# Triticum aestivum LOC123110831 – shikimate dehydrogenase (NADP(+))

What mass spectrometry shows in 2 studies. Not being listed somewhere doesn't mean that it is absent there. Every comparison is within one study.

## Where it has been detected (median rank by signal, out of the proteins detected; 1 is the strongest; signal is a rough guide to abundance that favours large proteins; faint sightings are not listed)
  wheat flour — rank 960 of 1900 (1 study)
  yeast bread (Triticum aestivum with Saccharomyces cerevisiae) — rank 930 of 1400 (1 study)
  sourdough bread (microbial community with Triticum aestivum) — rank 1200 of 1800 (1 study)
  root — rank 3700 of 6100 (1 study)